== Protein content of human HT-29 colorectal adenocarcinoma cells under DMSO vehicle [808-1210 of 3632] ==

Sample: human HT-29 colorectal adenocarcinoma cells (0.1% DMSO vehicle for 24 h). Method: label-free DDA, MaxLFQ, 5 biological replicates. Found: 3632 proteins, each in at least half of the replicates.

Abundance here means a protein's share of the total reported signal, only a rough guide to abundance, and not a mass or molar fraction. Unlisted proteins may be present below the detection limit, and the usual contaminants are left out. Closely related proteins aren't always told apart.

GSPT1 (Eukaryotic peptide chain release factor GTP-binding subunit ERF3A): 100 ppm; DARS1 (Aspartate--tRNA ligase, cytoplasmic): 100 ppm; TARS1 (Threonine--tRNA ligase 1, cytoplasmic): 99 ppm; AGRN (Agrin): 99 ppm; THRAP3 (Thyroid hormone receptor-associated protein 3): 98 ppm; BUB3 (Mitotic checkpoint protein BUB3): 98 ppm; GNAI3 (Guanine nucleotide-binding protein G(i) subunit alpha-3): 98 ppm; AKR1C2 (Aldo-keto reductase family 1 member C2): 98 ppm; WDR18 (WD repeat-containing protein 18): 98 ppm; BMS1 (Ribosome biogenesis protein BMS1 homolog): 97 ppm; TRMT10C (tRNA methyltransferase 10 homolog C): 97 ppm; FTSJ3 (pre-rRNA 2'-O-ribose RNA methyltransferase FTSJ3): 97 ppm; UGGT1 (UDP-glucose:glycoprotein glucosyltransferase 1): 96 ppm; GAR1 (H/ACA ribonucleoprotein complex subunit 1): 96 ppm; HCFC1 (Host cell factor 1): 96 ppm; MRPL21 (Large ribosomal subunit protein bL21m): 96 ppm; TALDO1 (Transaldolase): 96 ppm; TOP2A (DNA topoisomerase 2-alpha): 96 ppm; EEF1A2 (Elongation factor 1-alpha 2): 96 ppm.
MRPL47 (Large ribosomal subunit protein uL29m): 96 ppm; UQCRQ (Cytochrome b-c1 complex subunit 8): 95 ppm; MYO1D (Unconventional myosin-Id): 95 ppm; GLUD1 (Glutamate dehydrogenase 1, mitochondrial): 95 ppm; IPO11 (Importin-11): 95 ppm; SNRPB2 (U2 small nuclear ribonucleoprotein B''): 95 ppm; PABPC4 (Polyadenylate-binding protein 4): 95 ppm; MCM7 (DNA replication licensing factor MCM7): 94 ppm; RBM25 (RNA-binding protein 25): 94 ppm; SLC1A5 (Neutral amino acid transporter B(0)): 94 ppm; SACM1L (Phosphatidylinositol-3-phosphatase SAC1): 94 ppm; SRSF9 (Serine/arginine-rich splicing factor 9): 94 ppm; DARS2 (Aspartate--tRNA ligase, mitochondrial): 93 ppm; SLC25A22 (Mitochondrial glutamate carrier 1): 93 ppm; ARPC4 (Actin-related protein 2/3 complex subunit 4): 93 ppm; TOMM20 (Mitochondrial import receptor subunit TOM20 homolog): 93 ppm; SYPL1 (Synaptophysin-like protein 1): 93 ppm; GRPEL1 (GrpE protein homolog 1, mitochondrial): 93 ppm; SPCS3 (Signal peptidase complex subunit 3): 93 ppm.
GADD45GIP1 (Large ribosomal subunit protein mL64): 93 ppm; ATIC (Bifunctional purine biosynthesis protein ATIC): 93 ppm; EIF3L (Eukaryotic translation initiation factor 3 subunit L): 93 ppm; THOC2 (THO complex subunit 2): 92 ppm; SEC62 (Translocation protein SEC62): 92 ppm; EMC7 (Endoplasmic reticulum membrane protein complex subunit 7): 92 ppm; SF3B2 (Splicing factor 3B subunit 2): 92 ppm; FKBP2 (Peptidyl-prolyl cis-trans isomerase FKBP2): 92 ppm; CDIPT (CDP-diacylglycerol--inositol 3-phosphatidyltransferase): 92 ppm; UQCRB (Cytochrome b-c1 complex subunit 7): 92 ppm; VARS1 (Valine--tRNA ligase): 91 ppm; MECP2 (Methyl-CpG-binding protein 2): 91 ppm; BCLAF1 (Bcl-2-associated transcription factor 1): 91 ppm; AKR7A2 (Aflatoxin B1 aldehyde reductase member 2): 91 ppm; ARCN1 (Coatomer subunit delta): 91 ppm; MMGT1 (ER membrane protein complex subunit 5): 90 ppm; COPB2 (Coatomer subunit beta'): 90 ppm; AAAS (Aladin): 90 ppm; EI24 (Etoposide-induced protein 2.4 homolog): 90 ppm.
CALCOCO2 (Calcium-binding and coiled-coil domain-containing protein 2): 90 ppm; MPC2 (Mitochondrial pyruvate carrier 2): 90 ppm; PTCD3 (Small ribosomal subunit protein mS39): 90 ppm; ABHD16A (Phosphatidylserine lipase ABHD16A): 90 ppm; DDX52 (Probable ATP-dependent RNA helicase DDX52): 90 ppm; PIGU (GPI-anchor transamidase component PIGU): 90 ppm; RRP12 (RRP12-like protein): 89 ppm; MTHFD1 (C-1-tetrahydrofolate synthase, cytoplasmic): 89 ppm; EHD2 (EH domain-containing protein 2): 89 ppm; CCT2 (T-complex protein 1 subunit beta): 89 ppm; OGFR (Opioid growth factor receptor): 89 ppm; POLDIP2 (Polymerase delta-interacting protein 2): 89 ppm; DDX31 (ATP-dependent DNA helicase DDX31): 89 ppm; PRMT1 (Protein arginine N-methyltransferase 1): 89 ppm; GALNT2 (Polypeptide N-acetylgalactosaminyltransferase 2): 89 ppm; HYOU1 (Hypoxia up-regulated protein 1): 88 ppm; KPNB1 (Importin subunit beta-1): 88 ppm; DNTTIP2 (Deoxynucleotidyltransferase terminal-interacting protein 2): 88 ppm; NFS1 (Cysteine desulfurase): 88 ppm.
NOC2L (Nucleolar complex protein 2 homolog): 88 ppm; LCLAT1 (Lysocardiolipin acyltransferase 1): 88 ppm; TPD52L2 (Tumor protein D54): 88 ppm; MRPS35 (Small ribosomal subunit protein mS35): 88 ppm; DHX30 (ATP-dependent RNA helicase DHX30): 87 ppm; TIAL1 (Nucleolysin TIAR): 87 ppm; CLN6 (Ceroid-lipofuscinosis neuronal protein 6): 87 ppm; NDC1 (Nucleoporin NDC1): 87 ppm; SMC1A (Structural maintenance of chromosomes protein 1A): 87 ppm; DNAJC11 (DnaJ homolog subfamily C member 11): 87 ppm; SSB (Lupus La protein): 87 ppm; CARHSP1 (Calcium-regulated heat-stable protein 1): 87 ppm; PYCR1 (Pyrroline-5-carboxylate reductase 1, mitochondrial): 87 ppm; COA3 (Cytochrome c oxidase assembly factor 3 homolog, mitochondrial): 86 ppm; MRPL28 (Large ribosomal subunit protein bL28m): 86 ppm; MARS1 (Methionine--tRNA ligase, cytoplasmic): 86 ppm; VDAC3 (Non-selective voltage-gated ion channel VDAC3): 86 ppm; EFHD2 (EF-hand domain-containing protein D2): 86 ppm; SLC25A4 (ADP/ATP translocase 1): 86 ppm.
VPS13C (Intermembrane lipid transfer protein VPS13C): 85 ppm; NOP2 (28S rRNA (cytosine(4447)-C(5))-methyltransferase): 85 ppm; FUBP3 (Far upstream element-binding protein 3): 85 ppm; YBX3 (Y-box-binding protein 3): 85 ppm; MCM5 (DNA replication licensing factor MCM5): 85 ppm; H3BN98 (40S ribosomal protein S15a): 85 ppm; TMEM41A (Transmembrane protein 41A): 85 ppm; PFKP (ATP-dependent 6-phosphofructokinase, platelet type): 85 ppm; SEC22B (Vesicle-trafficking protein SEC22b): 85 ppm; GALNT3 (Polypeptide N-acetylgalactosaminyltransferase 3): 84 ppm; SNU13 (NHP2-like protein 1): 84 ppm; SCP2 (Sterol carrier protein 2): 84 ppm; NOMO3 (BOS complex subunit NOMO3): 84 ppm; RNGTT (mRNA-capping enzyme): 84 ppm; RRP9 (U3 small nucleolar RNA-interacting protein 2): 84 ppm; CSDE1 (Cold shock domain-containing protein E1): 83 ppm; AIMP1 (Aminoacyl tRNA synthase complex-interacting multifunctional protein 1): 83 ppm; HSD17B2 (17-beta-hydroxysteroid dehydrogenase type 2): 83 ppm; SMU1 (WD40 repeat-containing protein SMU1): 83 ppm.
RHOG (Rho-related GTP-binding protein RhoG): 83 ppm; ARMC1 (Armadillo repeat-containing protein 1): 82 ppm; FOXK1 (Forkhead box protein K1): 82 ppm; GRSF1 (G-rich sequence factor 1): 82 ppm; NDUFS5 (NADH dehydrogenase [ubiquinone] iron-sulfur protein 5): 82 ppm; DSP (Desmoplakin): 82 ppm; MRPS33 (Small ribosomal subunit protein mS33): 82 ppm; MRPL38 (Large ribosomal subunit protein mL38): 82 ppm; MAT2A (S-adenosylmethionine synthase isoform type-2): 81 ppm; CTNNA1 (Catenin alpha-1): 81 ppm; PIP4P1 (Type 1 phosphatidylinositol 4,5-bisphosphate 4-phosphatase): 81 ppm; TXNRD1 (Thioredoxin reductase 1, cytoplasmic): 81 ppm; SERPINB1 (Leukocyte elastase inhibitor): 81 ppm; STARD10 (START domain-containing protein 10): 81 ppm; ARHGAP1 (Rho GTPase-activating protein 1): 81 ppm; Q59GW5 (E3 ubiquitin/ISG15 ligase TRIM25): 81 ppm; ILVBL (2-hydroxyacyl-CoA lyase 2): 81 ppm; POLR1G (DNA-directed RNA polymerase I subunit RPA34): 81 ppm; SNRNP40 (U5 small nuclear ribonucleoprotein 40 kDa protein): 81 ppm.
ANKRD22 (Ankyrin repeat domain-containing protein 22): 81 ppm; SUCLG1 (Succinate--CoA ligase [ADP/GDP-forming] subunit alpha, mitochondrial): 80 ppm; NAA15 (N-alpha-acetyltransferase 15, NatA auxiliary subunit): 80 ppm; IGF2BP3 (Insulin-like growth factor 2 mRNA-binding protein 3): 80 ppm; NDUFS8 (NADH dehydrogenase [ubiquinone] iron-sulfur protein 8, mitochondrial): 80 ppm; PUS1 (Pseudouridylate synthase 1 homolog): 80 ppm; WDR75 (WD repeat-containing protein 75): 80 ppm; EIF2S1 (Eukaryotic translation initiation factor 2 subunit 1): 80 ppm; DSTN (Destrin): 79 ppm; B3KNK5 (cDNA FLJ14795 fis, clone NT2RP4001219, highly similar to Homo sapiens DnaJ (Hsp40) homolog, subfamily C, member 10 (DNAJC10), mRNA): 79 ppm; POLR1B (DNA-directed RNA polymerase I subunit RPA2): 79 ppm; EFTUD2 (116 kDa U5 small nuclear ribonucleoprotein component): 79 ppm; ND5 (NADH-ubiquinone oxidoreductase chain 5): 79 ppm; MRPL39 (Large ribosomal subunit protein mL39): 79 ppm; QARS1 (Glutamine--tRNA ligase): 78 ppm; STOML2 (Stomatin-like protein 2, mitochondrial): 78 ppm; PGRMC1 (Membrane-associated progesterone receptor component 1): 78 ppm; TXNDC12 (Thioredoxin domain-containing protein 12): 78 ppm; CEBPZ (CCAAT/enhancer-binding protein zeta): 78 ppm.
SEC63 (Translocation protein SEC63 homolog): 77 ppm; NDUFB10 (NADH dehydrogenase [ubiquinone] 1 beta subcomplex subunit 10): 77 ppm; DLAT (Dihydrolipoyllysine-residue acetyltransferase component of pyruvate dehydrogenase complex, mitochondrial): 77 ppm; PTDSS2 (Phosphatidylserine synthase 2): 77 ppm; EIF4G1 (Eukaryotic translation initiation factor 4 gamma 1): 77 ppm; NSUN2 (RNA cytosine C(5)-methyltransferase NSUN2): 77 ppm; SCAMP3 (Secretory carrier-associated membrane protein 3): 77 ppm; TMEM14C (Transmembrane protein 14C): 77 ppm; MAGOH (Protein mago nashi homolog): 77 ppm; TMEM256 (Transmembrane protein 256): 76 ppm; CDK1 (Cyclin-dependent kinase 1): 76 ppm; PSMD2 (26S proteasome non-ATPase regulatory subunit 2): 76 ppm; DNAJB1 (DnaJ homolog subfamily B member 1): 76 ppm; ISG15 (Ubiquitin-like protein ISG15): 76 ppm; SLC35F2 (Solute carrier family 35 member F2): 76 ppm; PDHA1 (Pyruvate dehydrogenase E1 component subunit alpha, somatic form, mitochondrial): 75 ppm; ARHGAP18 (Rho GTPase-activating protein 18): 75 ppm; POR (NADPH--cytochrome P450 reductase): 75 ppm; PRPF40A (Pre-mRNA-processing factor 40 homolog A): 75 ppm.
MRPL30 (Large ribosomal subunit protein uL30m): 75 ppm; NDUFAF2 (NADH dehydrogenase [ubiquinone] 1 alpha subcomplex assembly factor 2): 75 ppm; NDUFS2 (NADH dehydrogenase [ubiquinone] iron-sulfur protein 2, mitochondrial): 75 ppm; LRWD1 (Leucine-rich repeat and WD repeat-containing protein 1): 75 ppm; NCEH1 (Neutral cholesterol ester hydrolase 1): 74 ppm; GFM1 (Elongation factor G, mitochondrial): 74 ppm; SMIM12 (Small integral membrane protein 12): 74 ppm; MGAT1 (Alpha-1,3-mannosyl-glycoprotein 2-beta-N-acetylglucosaminyltransferase): 74 ppm; ATP5MG (ATP synthase F(0) complex subunit g, mitochondrial): 74 ppm; PUS7 (Pseudouridylate synthase 7 homolog): 74 ppm; MRPL10 (Large ribosomal subunit protein uL10m): 74 ppm; FH (Fumarate hydratase, mitochondrial): 74 ppm; GCN1 (Stalled ribosome sensor GCN1): 74 ppm; AHCY (Adenosylhomocysteinase): 74 ppm; PLOD3 (Multifunctional procollagen lysine hydroxylase and glycosyltransferase LH3): 73 ppm; KARS1 (Lysine--tRNA ligase): 73 ppm; CLK3 (Dual specificity protein kinase CLK3): 73 ppm; PYCR2 (Pyrroline-5-carboxylate reductase 2): 73 ppm; TIMM23 (Mitochondrial import inner membrane translocase subunit Tim23): 73 ppm.
A0A384NPH0 (Lamin-B2): 72 ppm; CRABP2 (Cellular retinoic acid-binding protein 2): 72 ppm; EBNA1BP2 (Probable rRNA-processing protein EBP2): 72 ppm; PLEC (Plectin): 72 ppm; ALG5 (Dolichyl-phosphate beta-glucosyltransferase): 72 ppm; C11orf98 (Uncharacterized protein C11orf98): 72 ppm; SCCPDH (Saccharopine dehydrogenase-like oxidoreductase): 72 ppm; ATP2B1 (Plasma membrane calcium-transporting ATPase 1): 72 ppm; LARS1 (Leucine--tRNA ligase, cytoplasmic): 72 ppm; HSD17B11 (Estradiol 17-beta-dehydrogenase 11): 72 ppm; AP3D1 (AP-3 complex subunit delta-1): 72 ppm; SRRM2 (Serine/arginine repetitive matrix protein 2): 72 ppm; HNRNPA3 (Heterogeneous nuclear ribonucleoprotein A3): 72 ppm; CLPTM1 (Putative lipid scramblase CLPTM1): 71 ppm; ACTR2 (Actin-related protein 2): 71 ppm; MRPL27 (Large ribosomal subunit protein bL27m): 71 ppm; SLC16A3 (Monocarboxylate transporter 4): 71 ppm; SF3B4 (Splicing factor 3B subunit 4): 71 ppm; PPP1CA (Serine/threonine-protein phosphatase PP1-alpha catalytic subunit): 71 ppm.
PLSCR1 (Phospholipid scramblase 1): 71 ppm; PDS5B (Sister chromatid cohesion protein PDS5 homolog B): 71 ppm; RBM8A (RNA-binding protein 8A): 71 ppm; ABHD11 (sn-1-specific diacylglycerol lipase ABHD11): 71 ppm; YTHDF1 (YTH domain-containing family protein 1): 71 ppm; PNN (Pinin): 71 ppm; MRPS24 (Small ribosomal subunit protein uS3m): 71 ppm; EPRS1 (Bifunctional glutamate/proline--tRNA ligase): 71 ppm; ANXA7 (Annexin A7): 71 ppm; CPT2 (Carnitine O-palmitoyltransferase 2, mitochondrial): 70 ppm; SFXN3 (Sideroflexin-3): 70 ppm; ARL8B (ADP-ribosylation factor-like protein 8B): 70 ppm; OCIAD1 (OCIA domain-containing protein 1): 70 ppm; ATP1B1 (Sodium/potassium-transporting ATPase subunit beta-1): 70 ppm; LARP1 (La-related protein 1): 70 ppm; HDHD5 (Haloacid dehalogenase-like hydrolase domain-containing 5): 70 ppm; ACACA (Acetyl-CoA carboxylase 1): 70 ppm; ARPC2 (Actin-related protein 2/3 complex subunit 2): 70 ppm; TMEM11 (Transmembrane protein 11, mitochondrial): 70 ppm.
SLC30A7 (Zinc transporter 7): 70 ppm; RHOT2 (Mitochondrial Rho GTPase 2): 70 ppm; ZC3H18 (Zinc finger CCCH domain-containing protein 18): 70 ppm; SMAD3 (Mothers against decapentaplegic homolog 3): 70 ppm; CAPRIN1 (Caprin-1): 69 ppm; MTDH (Protein LYRIC): 69 ppm; EIF1AX (Eukaryotic translation initiation factor 1A, X-chromosomal): 69 ppm; NKRF (NF-kappa-B-repressing factor): 69 ppm; IDH3A (Isocitrate dehydrogenase [NAD] subunit alpha, mitochondrial): 69 ppm; ABCC4 (ATP-binding cassette sub-family C member 4): 69 ppm; YWHAG (14-3-3 protein gamma): 69 ppm; TMT1B (Thiol S-methyltransferase TMT1B): 69 ppm; RDH13 (Retinol dehydrogenase 13): 69 ppm; PCYOX1 (Prenylcysteine oxidase 1): 68 ppm; SAFB2 (Scaffold attachment factor B2): 68 ppm; ROMO1 (Reactive oxygen species modulator 1): 68 ppm; SMARCA4 (SWI/SNF-related matrix-associated actin-dependent regulator of chromatin subfamily A member 4): 68 ppm; CYB5A (Cytochrome b5): 68 ppm; CMPK1 (UMP-CMP kinase): 68 ppm.
WDR3 (WD repeat-containing protein 3): 68 ppm; FLNA (Filamin-A): 68 ppm; SPTBN1 (Spectrin beta chain, non-erythrocytic 1): 68 ppm; PDHB (Pyruvate dehydrogenase E1 component subunit beta, mitochondrial): 68 ppm; ESD (S-formylglutathione hydrolase): 68 ppm; GOLPH3 (Golgi phosphoprotein 3): 68 ppm; AGK (Acylglycerol kinase, mitochondrial): 68 ppm; NOP9 (Nucleolar protein 9): 68 ppm; IVD (Isovaleryl-CoA dehydrogenase, mitochondrial): 68 ppm; WDR36 (WD repeat-containing protein 36): 67 ppm; IARS1 (Isoleucine--tRNA ligase, cytoplasmic): 67 ppm; RRS1 (Ribosome biogenesis regulatory protein homolog): 67 ppm; TMED4 (Transmembrane emp24 domain-containing protein 4): 67 ppm; UTP15 (U3 small nucleolar RNA-associated protein 15 homolog): 67 ppm; HLA-C (HLA class I histocompatibility antigen, C alpha chain): 67 ppm; TMEM62 (Transmembrane protein 62): 67 ppm; EIF2B4 (Translation initiation factor eIF2B subunit delta): 67 ppm; ATP5PF (ATP synthase peripheral stalk subunit F6, mitochondrial): 67 ppm; SNW1 (SNW domain-containing protein 1): 67 ppm.
ZNF800 (Zinc finger protein 800): 67 ppm; WBP11 (WW domain-binding protein 11): 66 ppm; PIN4 (Peptidyl-prolyl cis-trans isomerase NIMA-interacting 4): 66 ppm; MRPL44 (Large ribosomal subunit protein mL44): 66 ppm; OLA1 (Obg-like ATPase 1): 66 ppm; PXMP2 (Peroxisomal membrane protein 2): 66 ppm; CLDN3 (Claudin-3): 66 ppm; MAL2 (Protein MAL2): 66 ppm; HIGD2A (HIG1 domain family member 2A, mitochondrial): 66 ppm; NOL6 (Nucleolar protein 6): 66 ppm; EIF3D (Eukaryotic translation initiation factor 3 subunit D): 66 ppm; ACAA1 (3-ketoacyl-CoA thiolase, peroxisomal): 66 ppm; PFN2 (Profilin-2): 65 ppm; UBE2D3 (Ubiquitin-conjugating enzyme E2 D3): 65 ppm; RPS27L (Ribosomal protein eS27-like): 65 ppm; PSMA1 (Proteasome subunit alpha type-1): 65 ppm; MRPL58 (Large ribosomal subunit protein mL62): 65 ppm; HINT1 (Adenosine 5'-monophosphoramidase HINT1): 65 ppm; VAMP8 (Vesicle-associated membrane protein 8): 65 ppm.
MRPS18A (Large ribosomal subunit protein mL66): 65 ppm; CHCHD2P9 (Putative coiled-coil-helix-coiled-coil-helix domain-containing protein CHCHD2P9, mitochondrial): 65 ppm; ACAD9 (Complex I assembly factor ACAD9, mitochondrial): 64 ppm; PAFAH1B2 (Platelet-activating factor acetylhydrolase IB subunit alpha2): 64 ppm; CAPG (Macrophage-capping protein): 64 ppm; HSPG2 (Basement membrane-specific heparan sulfate proteoglycan core protein): 64 ppm; CCDC86 (Coiled-coil domain-containing protein 86): 64 ppm; MYL12B (Myosin regulatory light chain 12B): 64 ppm; SMPD4 (Sphingomyelin phosphodiesterase 4): 64 ppm; TAP1 (Antigen peptide transporter 1): 64 ppm; PREB (Guanine nucleotide-exchange factor SEC12): 64 ppm; BDH1 (D-beta-hydroxybutyrate dehydrogenase, mitochondrial): 64 ppm; DPAGT1 (UDP-N-acetylglucosamine--dolichyl-phosphate N-acetylglucosaminephosphotransferase): 64 ppm; Q59ET7 (thioredoxin-disulfide reductase (NADPH)): 64 ppm; PRP4K (Serine/threonine-protein kinase PRP4 homolog): 64 ppm; AFG3L2 (Mitochondrial inner membrane m-AAA protease component AFG3L2): 64 ppm; LMF2 (Lipase maturation factor 2): 64 ppm; NOP10 (H/ACA ribonucleoprotein complex subunit 3): 64 ppm; COPB1 (Coatomer subunit beta): 64 ppm.
ISOC2 (Isochorismatase domain-containing protein 2): 63 ppm; COX6C (Cytochrome c oxidase subunit 6C): 63 ppm; HSDL2 (Hydroxysteroid dehydrogenase-like protein 2): 63 ppm; PHF5A (PHD finger-like domain-containing protein 5A): 63 ppm; HDAC1 (Histone deacetylase 1): 63 ppm; FARSB (Phenylalanine--tRNA ligase beta subunit): 63 ppm; PBXIP1 (Pre-B-cell leukemia transcription factor-interacting protein 1): 63 ppm; NDUFB4 (NADH dehydrogenase [ubiquinone] 1 beta subcomplex subunit 4): 63 ppm; SEPTIN9 (Septin-9): 63 ppm; SRP68 (Signal recognition particle subunit SRP68): 63 ppm; MYO1B (Unconventional myosin-Ib): 62 ppm; DYNC1H1 (Cytoplasmic dynein 1 heavy chain 1): 62 ppm; STK39 (STE20/SPS1-related proline-alanine-rich protein kinase): 62 ppm; BRD3 (Bromodomain-containing protein 3): 62 ppm; CPNE3 (Copine-3): 62 ppm; PDAP1 (28 kDa heat- and acid-stable phosphoprotein): 62 ppm; NDUFA4 (Cytochrome c oxidase subunit NDUFA4): 62 ppm; HSPA4 (Heat shock 70 kDa protein 4): 62 ppm; FKBP4 (Peptidyl-prolyl cis-trans isomerase FKBP4): 62 ppm.
AP1M2 (AP-1 complex subunit mu-2): 62 ppm; ARVCF (Splicing regulator ARVCF): 62 ppm; SIGMAR1 (Sigma non-opioid intracellular receptor 1): 62 ppm; GFPT2 (Glutamine--fructose-6-phosphate aminotransferase [isomerizing] 2): 61 ppm; GNL3 (Guanine nucleotide-binding protein-like 3): 61 ppm; LMBRD2 (G-protein coupled receptor-associated protein LMBRD2): 61 ppm; SEH1L (Nucleoporin SEH1): 61 ppm; TOMM34 (Mitochondrial import receptor subunit TOM34): 61 ppm; ECI1 (Enoyl-CoA delta isomerase 1, mitochondrial): 61 ppm; RRP1B (Ribosomal RNA processing protein 1 homolog B): 61 ppm; VCL (Vinculin): 61 ppm; MVP (Major vault protein): 61 ppm; RSL24D1 (Probable ribosome biogenesis protein RLP24): 61 ppm; ABCF1 (ATP-binding cassette sub-family F member 1): 60 ppm; AQR (RNA helicase aquarius): 60 ppm; RBM28 (RNA-binding protein 28): 60 ppm; CHLSN (Protein cholesin): 60 ppm; EIF2A (Eukaryotic translation initiation factor 2A): 60 ppm; PRPF38B (Pre-mRNA-splicing factor 38B): 60 ppm.
ACOT8 (Acyl-coenzyme A thioesterase 8): 60 ppm; RFT1 (Man(5)GlcNAc(2)-PP-dolichol translocation protein RFT1): 60 ppm; SCARB1 (Scavenger receptor class B member 1): 60 ppm; TCP1 (T-complex protein 1 subunit alpha): 60 ppm; CAND1 (Cullin-associated NEDD8-dissociated protein 1): 59 ppm; CRYZ (Quinone oxidoreductase): 59 ppm; OXA1L (Oxidase (Cytochrome c) assembly 1-like): 59 ppm; ALG1 (Chitobiosyldiphosphodolichol beta-mannosyltransferase): 59 ppm; DPY30 (Protein dpy-30 homolog): 59 ppm; SPTLC2 (Serine palmitoyltransferase 2): 59 ppm; ATP6V0A1 (V-type proton ATPase 116 kDa subunit a 1): 59 ppm; DDX46 (Probable ATP-dependent RNA helicase DDX46): 59 ppm; ARHGDIA (Rho GDP-dissociation inhibitor 1): 59 ppm; SLC25A24 (Mitochondrial adenyl nucleotide antiporter SLC25A24): 59 ppm; CTBP2 (C-terminal-binding protein 2): 59 ppm; TPM3 (Tropomyosin alpha-3 chain): 59 ppm; EMD (Emerin): 58 ppm; YWHAB (14-3-3 protein beta/alpha): 58 ppm; YTHDC1 (YTH domain-containing family protein): 58 ppm.
U2SURP (U2 snRNP-associated SURP motif-containing protein): 58 ppm; KLK6 (Kallikrein-6): 58 ppm; NDUFS1 (NADH-ubiquinone oxidoreductase 75 kDa subunit, mitochondrial): 58 ppm; CNN2 (Calponin): 58 ppm; TMEM214 (Transmembrane protein 214): 58 ppm; UBA2 (SUMO-activating enzyme subunit 2): 58 ppm; MRPS25 (Small ribosomal subunit protein mS25): 58 ppm; COX20 (Cytochrome c oxidase assembly protein COX20, mitochondrial): 58 ppm; WDR43 (WD repeat-containing protein 43): 58 ppm; MRPL54 (Large ribosomal subunit protein mL54): 58 ppm; YIPF6 (Protein YIPF6): 58 ppm; ACBD5 (Acyl-CoA-binding domain-containing protein 5): 58 ppm; CHMP6 (Charged multivesicular body protein 6): 58 ppm; ARPC5 (Actin-related protein 2/3 complex subunit 5): 58 ppm; NIPSNAP2 (Protein NipSnap homolog 2): 58 ppm; PMPCA (Mitochondrial-processing peptidase subunit alpha): 58 ppm; PSMA6 (Proteasome subunit alpha type-6): 57 ppm; TOMM70 (Mitochondrial import receptor subunit TOM70): 57 ppm; MTPAP (Poly(A) RNA polymerase, mitochondrial): 57 ppm.
F11R (Junctional adhesion molecule A): 57 ppm; MYDGF (Myeloid-derived growth factor): 57 ppm; CPNE1 (Copine-1): 57 ppm; UBTF (Nucleolar transcription factor 1): 57 ppm; NOL7 (U3 small nucleolar RNA-associated protein NOL7): 57 ppm; UBAC2 (Ubiquitin-associated domain-containing protein 2): 57 ppm; LIMA1 (LIM domain and actin-binding protein 1): 57 ppm; PTPN9 (Tyrosine-protein phosphatase non-receptor type 9): 57 ppm; CYRIB (CYFIP-related Rac1 interactor B): 57 ppm; TGM2 (Protein-glutamine gamma-glutamyltransferase 2): 57 ppm; SNRPA1 (U2 small nuclear ribonucleoprotein A'): 56 ppm; ARGLU1 (Arginine and glutamate-rich protein 1): 56 ppm; TBCA (Tubulin-specific chaperone A): 56 ppm; KRAS (GTPase KRas): 56 ppm; EPB41L1 (Band 4.1-like protein 1): 56 ppm; IARS2 (Isoleucine--tRNA ligase, mitochondrial): 56 ppm; YWHAE (14-3-3 protein epsilon): 56 ppm; TRMT6 (tRNA (adenine(58)-N(1))-methyltransferase non-catalytic subunit TRM6): 56 ppm; POP1 (Processing of 1, ribonuclease P/MRP subunit (S. cerevisiae)): 56 ppm.
PEDS1-UBE2V1 (HCG2044781): 56 ppm; CYB5R1 (NADH-cytochrome b5 reductase 1): 56 ppm; HEATR1 (HEAT repeat-containing protein 1): 56 ppm; DNAJA2 (DnaJ homolog subfamily A member 2): 56 ppm.